**rplB (Large ribosomal subunit protein uL2) in Staphylococcus aureus [P60430]**

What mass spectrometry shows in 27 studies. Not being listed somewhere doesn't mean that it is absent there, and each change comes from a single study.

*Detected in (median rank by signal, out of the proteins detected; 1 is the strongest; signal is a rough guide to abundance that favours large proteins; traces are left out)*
- cultured cells — #70 of 1300 (22 studies, middle half 22 to 100)

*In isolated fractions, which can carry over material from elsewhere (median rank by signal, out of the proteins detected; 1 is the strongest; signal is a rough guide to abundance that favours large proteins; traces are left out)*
- cultured cells, cytoplasm — #24 of 730 (1 study)
- cultured cells, cell surface — #48 of 560 (3 studies, 16 to 70)
- cultured cells, insoluble fraction — #110 of 600 (1 study)
- cultured cells, culture medium — #170 of 1000 (2 studies, 93 to 250)

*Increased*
- monensin-resistant mutant 2 vs susceptible parent strain — Staphylococcus aureus USA300 JE2 strains grown in Mueller-Hinton broth — 1.4x (n=2)
- monensin-resistant mutant 4 vs susceptible parent strain — Staphylococcus aureus USA300 JE2 strains grown in Mueller-Hinton broth — 1.7x (n=2)

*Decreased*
- 6 µM L15 (5 h) vs DMSO — Staphylococcus aureus USA300 Lac (JE2) cells — 1.6x (n=4)
- cefazolin (16 µg/mL) vs untreated — Staphylococcus aureus USA300 JE2 cultures in BHI broth — 1.8x (n=3)

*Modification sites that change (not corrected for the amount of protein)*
- S157 phosphorylation (P60430): acidic pH 5.5 vs pH 7.4, wild type — Staphylococcus aureus NCTC 8325 cells — 2.1x higher (n=4)
- S18 phosphorylation (P60430): acidic pH 5.5 vs pH 7.4, wild type — Staphylococcus aureus NCTC 8325 cells — 8.2x higher (n=4)
- S32 phosphorylation (P60430): stp deletion vs wild type — Staphylococcus aureus cultures exposed to acidic DMEM — 1.7x higher (n=4)